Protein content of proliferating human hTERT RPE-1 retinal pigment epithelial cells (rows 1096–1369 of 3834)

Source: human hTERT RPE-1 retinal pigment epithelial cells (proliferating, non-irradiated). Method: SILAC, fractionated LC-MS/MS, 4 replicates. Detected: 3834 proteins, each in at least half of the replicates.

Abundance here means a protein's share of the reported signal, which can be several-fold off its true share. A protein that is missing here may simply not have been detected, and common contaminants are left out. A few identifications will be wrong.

1096. PDE12 (2',5'-phosphodiesterase 12): 65 ppm
1097. PLCB3 (1-phosphatidylinositol 4,5-bisphosphate phosphodiesterase beta-3): 65 ppm
1098. NHERF1 (Na(+)/H(+) exchange regulatory cofactor NHE-RF1): 65 ppm
1099. NDUFS3 (NADH dehydrogenase [ubiquinone] iron-sulfur protein 3, mitochondrial): 65 ppm
1100. CNP (2',3'-cyclic-nucleotide 3'-phosphodiesterase): 65 ppm
1101. SUCLG2 (Succinate--CoA ligase [GDP-forming] subunit beta, mitochondrial): 65 ppm
1102. KIFBP (KIF-binding protein): 65 ppm
1103. ANXA3 (Annexin A3): 65 ppm
1104. GLS (Glutaminase kidney isoform, mitochondrial): 65 ppm
1105. YTHDF2 (YTH domain-containing family protein 2): 64 ppm
1106. SEPTIN8 (Septin-8): 64 ppm
1107. BIN1 (Myc box-dependent-interacting protein 1): 64 ppm
1108. UTRN (Utrophin): 64 ppm
1109. RRM2 (Ribonucleoside-diphosphate reductase subunit M2): 64 ppm
1110. NIPSNAP2 (Protein NipSnap homolog 2): 64 ppm
1111. SEC24D (Protein transport protein Sec24D): 64 ppm
1112. MAP1A (Microtubule-associated protein 1A): 63 ppm
1113. NOP56 (Nucleolar protein 56): 63 ppm
1114. AK2 (Adenylate kinase 2, mitochondrial): 63 ppm, detected in 3 of 4
1115. WDR77 (Methylosome protein WDR77): 63 ppm
1116. SETDB1 (Histone-lysine N-methyltransferase SETDB1): 63 ppm
1117. CTNNB1 (Catenin beta-1): 63 ppm
1118. IGF2BP3 (Insulin-like growth factor 2 mRNA-binding protein 3): 62 ppm
1119. CARS1 (Cysteine--tRNA ligase, cytoplasmic): 62 ppm
1120. TSN (Translin): 62 ppm
1121. CAMK2D (Calcium/calmodulin-dependent protein kinase type II subunit delta): 62 ppm
1122. TBL2 (Transducin beta-like protein 2): 62 ppm
1123. SCARB2 (Lysosome membrane protein 2): 62 ppm
1124. DLG1 (Disks large homolog 1): 62 ppm
1125. NUP205 (Nuclear pore complex protein Nup205): 62 ppm
1126. TXNDC9 (Thioredoxin domain-containing protein 9): 62 ppm
1127. HEXB (Beta-hexosaminidase subunit beta): 61 ppm
1128. TARDBP (TAR DNA-binding protein 43): 61 ppm
1129. DDX42 (ATP-dependent RNA helicase DDX42): 61 ppm
1130. MCM7 (DNA replication licensing factor MCM7): 61 ppm
1131. UBA3 (NEDD8-activating enzyme E1 catalytic subunit): 61 ppm
1132. PRKAR2A (cAMP-dependent protein kinase type II-alpha regulatory subunit): 61 ppm
1133. GOLGA3 (Golgin subfamily A member 3): 61 ppm
1134. DAZAP1 (DAZ-associated protein 1): 61 ppm
1135. DNAJC7 (DnaJ homolog subfamily C member 7): 61 ppm
1136. IDH3A (Isocitrate dehydrogenase [NAD] subunit alpha, mitochondrial): 60 ppm
1137. ERGIC3 (Endoplasmic reticulum-Golgi intermediate compartment protein 3): 60 ppm
1138. U2AF1 (Splicing factor U2AF 35 kDa subunit): 60 ppm
1139. DPP9 (Dipeptidyl peptidase 9): 60 ppm
1140. ILK (Scaffold protein ILK): 60 ppm
1141. OGT (UDP-N-acetylglucosamine--peptide N-acetylglucosaminyltransferase 110 kDa subunit): 60 ppm
1142. JPT1 (Jupiter microtubule associated homolog 1): 60 ppm
1143. ACTL6A (Actin-like protein 6A): 60 ppm, detected in 3 of 4
1144. PRDX4 (Peroxiredoxin-4): 60 ppm
1145. DDX18 (ATP-dependent RNA helicase DDX18): 60 ppm
1146. GIGYF2 (GRB10-interacting GYF protein 2): 60 ppm
1147. DYNLT1 (Dynein light chain Tctex-type 1): 60 ppm
1148. WNK1 (Serine/threonine-protein kinase WNK1): 60 ppm
1149. RO60 (RNA-binding protein RO60): 60 ppm
1150. MRTO4 (mRNA turnover protein 4 homolog): 59 ppm
1151. SNRPD1 (Small nuclear ribonucleoprotein Sm D1): 59 ppm, detected in 3 of 4
1152. ACP1 (Low molecular weight phosphotyrosine protein phosphatase): 59 ppm
1153. NACA (Nascent polypeptide-associated complex subunit alpha, muscle-specific form): 59 ppm, detected in 2 of 4
1154. RAB3GAP2 (Rab3 GTPase-activating protein non-catalytic subunit): 59 ppm
1155. SWAP70 (Switch-associated protein 70): 59 ppm
1156. PITPNB (Phosphatidylinositol transfer protein beta isoform): 59 ppm
1157. SART3 (Spliceosome associated factor 3, U4/U6 recycling protein): 59 ppm
1158. GNL3 (Guanine nucleotide-binding protein-like 3): 59 ppm
1159. UBQLN1 (Ubiquilin-1): 58 ppm
1160. PPCS (Phosphopantothenate--cysteine ligase): 58 ppm
1161. MELK (Maternal embryonic leucine zipper kinase): 58 ppm
1162. NOMO2/NOMO3/NOMO1 (BOS complex subunit NOMO2): 58 ppm
1163. COX5A (Cytochrome c oxidase subunit 5A, mitochondrial): 58 ppm
1164. TMEM30A (Cell cycle control protein 50A): 58 ppm
1165. COLGALT1 (Procollagen galactosyltransferase 1): 58 ppm
1166. SMARCA5 (SWI/SNF-related matrix-associated actin-dependent regulator of chromatin subfamily A member 5): 58 ppm
1167. CZIB (CXXC motif containing zinc binding protein): 57 ppm
1168. RTN3 (Reticulon-3): 57 ppm
1169. PDLIM4 (PDZ and LIM domain protein 4): 57 ppm
1170. HCFC1 (Host cell factor 1): 57 ppm
1171. PITPNA (Phosphatidylinositol transfer protein alpha isoform): 57 ppm
1172. GPX8 (Probable glutathione peroxidase 8): 57 ppm
1173. ELOB (Elongin-B): 57 ppm
1174. TTC1 (Tetratricopeptide repeat protein 1): 57 ppm
1175. ELAC2 (Zinc phosphodiesterase ELAC protein 2): 57 ppm
1176. SEC24A (Protein transport protein Sec24A): 57 ppm
1177. PLAT (Tissue-type plasminogen activator): 57 ppm
1178. CUL1 (Cullin-1): 57 ppm
1179. LPP (Lipoma-preferred partner): 57 ppm
1180. PAIP1 (Polyadenylate-binding protein-interacting protein 1): 56 ppm
1181. WDFY1 (WD repeat and FYVE domain-containing protein 1): 56 ppm
1182. SNRPA (U1 small nuclear ribonucleoprotein A): 56 ppm
1183. SF3B6 (Splicing factor 3B subunit 6): 56 ppm
1184. NUP50 (Nuclear pore complex protein Nup50): 56 ppm
1185. UFL1 (E3 UFM1-protein ligase 1): 56 ppm
1186. EIF2S2 (Eukaryotic translation initiation factor 2 subunit 2): 56 ppm
1187. PACSIN2 (Protein kinase C and casein kinase substrate in neurons protein 2): 56 ppm, detected in 3 of 4
1188. DIABLO (Diablo IAP-binding mitochondrial protein): 56 ppm
1189. SUN2 (SUN domain-containing protein 2): 56 ppm
1190. SQSTM1 (Sequestosome-1): 56 ppm, detected in 3 of 4
1191. JPT2 (Jupiter microtubule associated homolog 2): 56 ppm
1192. EFL1 (Elongation factor-like GTPase 1): 55 ppm
1193. BICD2 (Protein bicaudal D homolog 2): 55 ppm
1194. COMT (Catechol O-methyltransferase): 55 ppm
1195. UFD1 (Ubiquitin recognition factor in ER-associated degradation protein 1): 55 ppm
1196. RRS1 (Ribosome biogenesis regulatory protein homolog): 55 ppm
1197. NRDC (Nardilysin): 55 ppm
1198. AP1G1 (AP-1 complex subunit gamma-1): 55 ppm
1199. P4HA2 (Prolyl 4-hydroxylase subunit alpha-2): 55 ppm
1200. NHERF2 (Na(+)/H(+) exchange regulatory cofactor NHE-RF2): 54 ppm
1201. DNAJC9 (DnaJ homolog subfamily C member 9): 54 ppm
1202. AP3M1 (AP-3 complex subunit mu-1): 54 ppm
1203. RAD50 (DNA repair protein RAD50): 54 ppm
1204. LNPK (Endoplasmic reticulum junction formation protein lunapark): 54 ppm
1205. TIGAR (Fructose-2,6-bisphosphatase TIGAR): 54 ppm
1206. EPS15L1 (Epidermal growth factor receptor substrate 15-like 1): 54 ppm
1207. TNPO3 (Transportin-3): 54 ppm
1208. LONP1 (Lon protease homolog, mitochondrial): 54 ppm
1209. PNN (Pinin): 54 ppm
1210. RAPH1 (Ras-associated and pleckstrin homology domains-containing protein 1): 54 ppm
1211. ALYREF (THO complex subunit 4): 53 ppm, detected in 3 of 4
1212. ILKAP (Integrin-linked kinase-associated serine/threonine phosphatase 2C): 53 ppm
1213. DBNL (Drebrin-like protein): 53 ppm
1214. EIF3F (Eukaryotic translation initiation factor 3 subunit F): 53 ppm
1215. CYB5B (Cytochrome b5 type B): 53 ppm
1216. PRMT3 (Protein arginine N-methyltransferase 3): 53 ppm
1217. GET3 (ATPase GET3): 53 ppm
1218. FKBP3 (Peptidyl-prolyl cis-trans isomerase FKBP3): 53 ppm
1219. ACAD9 (Complex I assembly factor ACAD9, mitochondrial): 53 ppm
1220. RAB18 (Ras-related protein Rab-18): 53 ppm
1221. TNS3 (Tensin-3): 53 ppm
1222. PCYT1A/PCYT1B (Choline-phosphate cytidylyltransferase A): 53 ppm
1223. SCYL1 (N-terminal kinase-like protein): 53 ppm
1224. ATP5PO (ATP synthase peripheral stalk subunit OSCP, mitochondrial): 53 ppm
1225. TOP2A (DNA topoisomerase 2-alpha): 53 ppm
1226. CMAS (N-acylneuraminate cytidylyltransferase): 52 ppm
1227. METTL16 (RNA N(6)-adenosine-methyltransferase METTL16): 52 ppm
1228. NUCB1 (Nucleobindin-1): 52 ppm
1229. GRB2 (Growth factor receptor-bound protein 2): 52 ppm
1230. RICTOR (Rapamycin-insensitive companion of mTOR): 52 ppm, detected in 3 of 4
1231. UCHL3 (Ubiquitin carboxyl-terminal hydrolase isozyme L3): 52 ppm
1232. CCN2 (CCN family member 2): 52 ppm
1233. PIN4 (Peptidyl-prolyl cis-trans isomerase NIMA-interacting 4): 52 ppm
1234. PRPF6 (Pre-mRNA-processing factor 6): 52 ppm
1235. TBCD (Tubulin-specific chaperone D): 52 ppm
1236. DHX29 (ATP-dependent RNA helicase DHX29): 52 ppm
1237. PPP6R3 (Serine/threonine-protein phosphatase 6 regulatory subunit 3): 52 ppm
1238. NIT2 (Omega-amidase NIT2): 52 ppm
1239. PRPF4 (U4/U6 small nuclear ribonucleoprotein Prp4): 52 ppm
1240. ACBD3 (Golgi resident protein GCP60): 52 ppm
1241. OPA1 (Dynamin-like GTPase OPA1, mitochondrial): 52 ppm
1242. UHRF1 (E3 ubiquitin-protein ligase UHRF1): 52 ppm
1243. FAF2 (FAS-associated factor 2): 52 ppm
1244. NAA50 (N-alpha-acetyltransferase 50): 52 ppm
1245. NFKB2 (Nuclear factor NF-kappa-B p100 subunit): 52 ppm
1246. AGPS (Alkyldihydroxyacetonephosphate synthase, peroxisomal): 51 ppm
1247. RUFY1 (RUN and FYVE domain-containing protein 1): 51 ppm
1248. NCAPD2 (Condensin complex subunit 1): 51 ppm
1249. RAB3GAP1 (Rab3 GTPase-activating protein catalytic subunit): 51 ppm
1250. PRXL2A (Peroxiredoxin-like 2A): 51 ppm
1251. EIF4A2 (Eukaryotic initiation factor 4A-II): 51 ppm
1252. DDX19B/DDX19A (ATP-dependent RNA helicase DDX19B): 51 ppm
1253. PMPCA (Mitochondrial-processing peptidase subunit alpha): 51 ppm
1254. TES (Testin): 51 ppm
1255. MYDGF (Myeloid-derived growth factor): 51 ppm
1256. ARHGAP29 (Rho GTPase-activating protein 29): 51 ppm
1257. LSS (Lanosterol synthase): 51 ppm
1258. POLR1C (DNA-directed RNA polymerases I and III subunit RPAC1): 51 ppm
1259. SRSF10 (Serine/arginine-rich splicing factor 10): 51 ppm
1260. VAPA (Vesicle-associated membrane protein-associated protein A): 50 ppm
1261. XRN2 (5'-3' exoribonuclease 2): 50 ppm
1262. UBE2K (Ubiquitin-conjugating enzyme E2 K): 50 ppm
1263. USP15 (Ubiquitin carboxyl-terminal hydrolase 15): 50 ppm
1264. STXBP1 (Syntaxin-binding protein 1): 50 ppm
1265. CSPG4 (Chondroitin sulfate proteoglycan 4): 50 ppm
1266. TCEA1 (Transcription elongation factor A protein 1): 50 ppm
1267. MFF (Mitochondrial fission factor): 50 ppm
1268. DSG2 (Desmoglein-2): 50 ppm
1269. ZC3H15 (Zinc finger CCCH domain-containing protein 15): 50 ppm
1270. DPM1 (Dolichol-phosphate mannosyltransferase subunit 1): 50 ppm
1271. UROD (Uroporphyrinogen decarboxylase): 50 ppm
1272. MYO1B (Unconventional myosin-Ib): 50 ppm
1273. MAP4K4 (Mitogen-activated protein kinase kinase kinase kinase 4): 49 ppm
1274. B2M (Beta-2-microglobulin): 49 ppm
1275. FTSJ3 (pre-rRNA 2'-O-ribose RNA methyltransferase FTSJ3): 49 ppm
1276. ACOT9 (Acyl-coenzyme A thioesterase 9, mitochondrial): 49 ppm
1277. MAP4K5 (Mitogen-activated protein kinase kinase kinase kinase 5): 49 ppm
1278. QDPR (Dihydropteridine reductase): 49 ppm
1279. COX20 (Cytochrome c oxidase assembly protein COX20, mitochondrial): 49 ppm
1280. ITGA6 (Integrin alpha-6): 49 ppm
1281. LAMA4 (Laminin subunit alpha-4): 49 ppm
1282. RBBP4 (Histone-binding protein RBBP4): 49 ppm
1283. PON2 (Serum paraoxonase/arylesterase 2): 49 ppm
1284. NANS (N-acetylneuraminate-9-phosphate synthase): 49 ppm
1285. XPO7 (Exportin-7): 49 ppm
1286. CD2AP (CD2-associated protein): 48 ppm
1287. PYCR1 (Pyrroline-5-carboxylate reductase 1, mitochondrial): 48 ppm
1288. HMOX2 (Heme oxygenase 2): 48 ppm
1289. LARP1 (La-related protein 1): 48 ppm
1290. MYO1E (Unconventional myosin-Ie): 48 ppm
1291. NUDT5 (ADP-sugar pyrophosphatase): 48 ppm
1292. MAD2L1 (Mitotic spindle assembly checkpoint protein MAD2A): 48 ppm
1293. DHX30 (ATP-dependent RNA helicase DHX30): 48 ppm
1294. ZNF207 (BUB3-interacting and GLEBS motif-containing protein ZNF207): 48 ppm
1295. MCCC2 (Methylcrotonoyl-CoA carboxylase beta chain, mitochondrial): 48 ppm
1296. CRKL (Crk-like protein): 48 ppm
1297. NQO1 (NAD(P)H dehydrogenase [quinone] 1): 48 ppm
1298. MBLAC2 (Acyl-coenzyme A thioesterase MBLAC2): 48 ppm
1299. JUP (Junction plakoglobin): 48 ppm
1300. TUBG1/TUBG2 (Tubulin gamma-1 chain): 48 ppm
1301. PEPD (Xaa-Pro dipeptidase): 48 ppm
1302. TM9SF4 (Transmembrane 9 superfamily member 4): 48 ppm
1303. PTPN23 (Tyrosine-protein phosphatase non-receptor type 23): 48 ppm
1304. UBR7 (Putative E3 ubiquitin-protein ligase UBR7): 48 ppm
1305. CPSF6 (Cleavage and polyadenylation specificity factor subunit 6): 47 ppm
1306. PRKACB (cAMP-dependent protein kinase catalytic subunit beta): 47 ppm
1307. HOOK3 (Protein Hook homolog 3): 47 ppm
1308. LNPEP (Leucyl-cystinyl aminopeptidase): 47 ppm
1309. PLAA (Phospholipase A-2-activating protein): 47 ppm
1310. DLAT (Dihydrolipoyllysine-residue acetyltransferase component of pyruvate dehydrogenase complex, mitochondrial): 47 ppm
1311. PRKAR1A (cAMP-dependent protein kinase type I-alpha regulatory subunit): 47 ppm
1312. OGA (Protein O-GlcNAcase): 47 ppm
1313. ARF4 (ADP-ribosylation factor 4): 47 ppm, detected in 3 of 4
1314. USP47 (Ubiquitin carboxyl-terminal hydrolase 47): 47 ppm
1315. CYCS (Cytochrome c): 47 ppm
1316. CCDC47 (PAT complex subunit CCDC47): 47 ppm
1317. BUD31 (Protein BUD31 homolog): 47 ppm
1318. BPNT1 (3'(2'),5'-bisphosphate nucleotidase 1): 47 ppm
1319. MYCBP (c-Myc-binding protein): 47 ppm
1320. SQOR (Sulfide:quinone oxidoreductase, mitochondrial): 47 ppm
1321. PI4K2A (Phosphatidylinositol 4-kinase type 2-alpha): 47 ppm
1322. CRK (Adapter molecule crk): 47 ppm
1323. PDXK (Pyridoxal kinase): 47 ppm
1324. TCERG1 (Transcription elongation regulator 1): 47 ppm
1325. WDR6 (tRNA (34-2'-O)-methyltransferase regulator WDR6): 46 ppm
1326. COPS8 (COP9 signalosome complex subunit 8): 46 ppm
1327. HMGB3 (High mobility group protein B3): 46 ppm
1328. S100A13 (Protein S100-A13): 46 ppm, detected in 3 of 4
1329. ARL8A (ADP-ribosylation factor-like protein 8A): 46 ppm
1330. TOR4A (Torsin-4A): 46 ppm
1331. PSIP1 (PC4 and SFRS1-interacting protein): 46 ppm
1332. TMX3 (Protein disulfide-isomerase TMX3): 46 ppm
1333. PICALM (Phosphatidylinositol-binding clathrin assembly protein): 46 ppm
1334. SSBP1 (Single-stranded DNA-binding protein, mitochondrial): 46 ppm
1335. LAS1L (Ribosomal biogenesis protein LAS1L): 46 ppm
1336. PRRC1 (Protein PRRC1): 46 ppm
1337. ACIN1 (Apoptotic chromatin condensation inducer in the nucleus): 46 ppm
1338. CCDC6 (Coiled-coil domain-containing protein 6): 46 ppm
1339. DNAJC3 (DnaJ homolog subfamily C member 3): 46 ppm
1340. POLR2B (DNA-directed RNA polymerase II subunit RPB2): 45 ppm
1341. PPP1R18 (Phostensin): 45 ppm
1342. DFFA (DNA fragmentation factor subunit alpha): 45 ppm
1343. ACOX1 (Peroxisomal acyl-coenzyme A oxidase 1): 45 ppm
1344. EMC7 (Endoplasmic reticulum membrane protein complex subunit 7): 45 ppm
1345. NIT1 (Deaminated glutathione amidase): 45 ppm
1346. ATP6V1D (V-type proton ATPase subunit D): 45 ppm
1347. ENAH (Protein enabled homolog): 45 ppm
1348. SNX9 (Sorting nexin-9): 45 ppm
1349. SFRP1 (Secreted frizzled-related protein 1): 45 ppm
1350. FTH1 (Ferritin heavy chain): 45 ppm
1351. CLNS1A (Methylosome subunit pICln): 45 ppm
1352. RRP7A (Ribosomal RNA-processing protein 7 homolog A): 45 ppm
1353. METAP2 (Methionine aminopeptidase 2): 45 ppm
1354. CHMP4B (Charged multivesicular body protein 4b): 45 ppm
1355. NAXE (NAD(P)H-hydrate epimerase): 45 ppm
1356. STARD13 (StAR-related lipid transfer protein 13): 45 ppm
1357. GIPC1 (PDZ domain-containing protein GIPC1): 45 ppm
1358. TRIR (Telomerase RNA component interacting RNase): 45 ppm
1359. PLPBP (Pyridoxal phosphate homeostasis protein): 45 ppm
1360. PDXDC1 (Pyridoxal-dependent decarboxylase domain-containing protein 1): 45 ppm
1361. ITPA (Inosine triphosphate pyrophosphatase): 45 ppm
1362. RAD23A (UV excision repair protein RAD23 homolog A): 45 ppm
1363. ITGA7 (Integrin alpha-7): 45 ppm
1364. PLOD3 (Multifunctional procollagen lysine hydroxylase and glycosyltransferase LH3): 45 ppm
1365. RANBP3 (Ran-binding protein 3): 45 ppm
1366. PTRHD1 (Putative peptidyl-tRNA hydrolase PTRHD1): 45 ppm
1367. MPST (3-mercaptopyruvate sulfurtransferase): 44 ppm
1368. ATP13A1 (Endoplasmic reticulum transmembrane helix translocase): 44 ppm
1369. AGRN (Agrin): 44 ppm